# Drosophila melanogaster CG42354 (Uncharacterized protein, isoform F) [M9PHV4]

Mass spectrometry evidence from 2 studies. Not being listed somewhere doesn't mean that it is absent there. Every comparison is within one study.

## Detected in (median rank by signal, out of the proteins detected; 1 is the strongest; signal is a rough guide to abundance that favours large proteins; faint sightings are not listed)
• whole body [rank 2200 of 3100 (1 study)]

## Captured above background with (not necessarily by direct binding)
• NeutrAvidin pull-downs of biotinylated proteins from fat body of Drosophila melanogaster larvae 6 h after wing imaginal disc ablation; Golgi Mgat2-TurboID vs cytosolic V5-TurboID labeling: 39x (n=3)
• NeutrAvidin pull-downs of biotinylated proteins from fat body of Drosophila melanogaster larvae 6 h after wing imaginal disc ablation; ER BirA*G3-ER vs cytosolic V5-TurboID labeling: 89x (n=3)
• NeutrAvidin pull-downs of biotinylated proteins from fat body of Drosophila melanogaster larvae 6 h after wing imaginal disc ablation; Golgi Mgat2-TurboID vs lacZ without TurboID: quantified only in Golgi Mgat2-TurboID (n=3)
• NeutrAvidin pull-downs of biotinylated proteins from fat body of Drosophila melanogaster larvae 0 h after wing imaginal disc ablation; Golgi Mgat2-TurboID vs cytosolic V5-TurboID labeling: 100x (n=3); this study has 4 more such comparisons